**Bos taurus PPP3CC Serine/threonine-protein phosphatase [A5D7T5]**

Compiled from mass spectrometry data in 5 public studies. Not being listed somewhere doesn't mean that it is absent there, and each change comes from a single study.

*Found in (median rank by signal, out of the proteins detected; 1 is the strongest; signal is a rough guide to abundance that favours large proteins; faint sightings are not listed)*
sperm [no. 1200 of 2100 (2 studies, 1100 to 1300)]
submandibular gland [no. 1800 of 3100 (1 study)]
arcuate nucleus [no. 2900 of 4300 (1 study)]

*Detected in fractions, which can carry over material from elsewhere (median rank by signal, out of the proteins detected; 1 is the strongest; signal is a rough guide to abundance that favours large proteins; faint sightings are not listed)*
rod outer segments, membranes [no. 700 of 2900 (1 study)]